**Tagln2 (Transgelin), Mesocricetus auratus**

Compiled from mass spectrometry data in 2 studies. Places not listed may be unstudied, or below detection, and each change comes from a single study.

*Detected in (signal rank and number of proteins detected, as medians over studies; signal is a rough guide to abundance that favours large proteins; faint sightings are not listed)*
- BHK-21 cells: #580 of 7000 (1 study)
- inferior colliculus: #820 of 5000 (1 study)

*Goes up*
- 4 °C cold exposure vs 37 °C, in hamster BHK-21 fibroblast cells: 1.4x (n=4)